## Metabolites identified in hard sheep cheese (Ovis aries) by LC-MS/MS

Hard cheese made from sheep milk was extracted with ethanol and analysed by reverse-phase liquid chromatography with positive-mode tandem mass spectrometry, as part of a broad survey of foods and beverages. Compounds were named by matching their fragmentation spectra to reference libraries, so only a small subset of the metabolites present can be annotated this way.

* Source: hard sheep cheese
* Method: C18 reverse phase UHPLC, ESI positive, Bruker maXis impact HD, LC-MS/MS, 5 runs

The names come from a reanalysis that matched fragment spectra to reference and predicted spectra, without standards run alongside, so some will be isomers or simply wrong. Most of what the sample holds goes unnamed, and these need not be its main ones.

| name | runs found in |
| --- | --- |
| Tryptophan | 5/5 |
| Tyrosine | 5/5 |
| Tyrosyl-proline | 4/5 |
| Histidine | 3/5 |
| Valylproline | 3/5 |
| C10:0 N-Acyl tyrosine | 2/5 |
| Lysine decanoyl conjugate | 2/5 |
| Phe-C10:0 | 2/5 |
| Phe-C8:0 | 2/5 |

Besides free aromatic amino acids, the list includes proline-containing dipeptides such as tyrosyl-proline and valyl-proline, which can arise from breakdown of milk proteins during ripening. Several hits are amino acids joined to eight- or ten-carbon fatty acyl chains; sheep milk fat is comparatively rich in these medium-chain fatty acids.